**Canis lupus Latent transforming growth factor beta binding protein 4 (LTBP4)**

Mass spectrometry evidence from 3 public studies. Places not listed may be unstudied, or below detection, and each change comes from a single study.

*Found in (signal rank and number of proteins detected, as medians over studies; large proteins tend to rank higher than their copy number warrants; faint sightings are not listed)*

mammary tumor  rank 260 of 2000 (1 study)
cerebrospinal fluid  rank 340 of 1000 (1 study)

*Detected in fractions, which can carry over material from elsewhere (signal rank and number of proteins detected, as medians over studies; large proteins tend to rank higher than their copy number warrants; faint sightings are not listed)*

adipose-derived mesenchymal stem cells, culture medium  rank 140 of 770 (1 study)
cerebrospinal fluid, SEC fraction 5  rank 250 of 1200 (1 study)

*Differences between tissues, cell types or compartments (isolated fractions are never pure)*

pooled cerebrospinal fluid from dogs; SEC fraction 3 (EV-enriched) vs intact CSF: 2.9-fold lower (n=3)
pooled cerebrospinal fluid from dogs; SEC fraction 3 vs SEC fraction 5: 6.7-fold lower (n=3)